# PF3D7_1121800 Peptidase M16, putative in Plasmodium falciparum [Q8IIE8]

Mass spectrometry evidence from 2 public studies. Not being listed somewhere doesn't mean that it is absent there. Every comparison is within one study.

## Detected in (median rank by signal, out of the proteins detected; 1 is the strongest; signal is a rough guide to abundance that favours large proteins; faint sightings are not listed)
stage V gametocytes | no. 550 of 2300 (1 study)
gametocytes | no. 2000 of 4700 (1 study)
cultured cells | no. 1900 of 4100 (1 study)